FCRL2 Fc receptor-like protein 2 in Homo sapiens

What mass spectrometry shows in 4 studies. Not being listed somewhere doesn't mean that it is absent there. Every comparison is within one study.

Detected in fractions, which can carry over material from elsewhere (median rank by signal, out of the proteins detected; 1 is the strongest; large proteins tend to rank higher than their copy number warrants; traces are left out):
  plasma cells, cell surface | no. 550 of 3500 (1 study)

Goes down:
  EZH2 inhibitor vs DMSO [human OCI-Ly18 diffuse large B cell lymphoma cells]: quantified only in DMSO (n=4)

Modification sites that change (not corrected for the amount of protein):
  Y502 phosphotyrosine (Q96LA5): pirtobrutinib vs DMSO in wild-type BTK cells [human TMD8 lymphoma cells expressing BTK]: 2.8× higher (n=2)
  Y502 phosphotyrosine (Q96LA5): pirtobrutinib vs DMSO in BTK L528W cells [human TMD8 lymphoma cells expressing BTK]: 1.6× higher (n=3)
  Y502 tyrosine phosphorylation (Q96LA5): 3-IB-PP1 (15 min) vs DMSO [human TMD8 B-cell lymphoma cells expressing analog-sensitive CSK-T266G]: 2.2× higher (n=2)
  Y502 tyrosine phosphorylation (Q96LA5): 3-IB-PP1 (120 min) vs DMSO [human TMD8 B-cell lymphoma cells expressing analog-sensitive CSK-T266G]: 2.5× higher (n=2)
  Y502 tyrosine phosphorylation (Q96LA5): CSK inhibitor (120 min) vs DMSO [human TMD8 B-cell lymphoma cells]: 1.8× higher (n=3)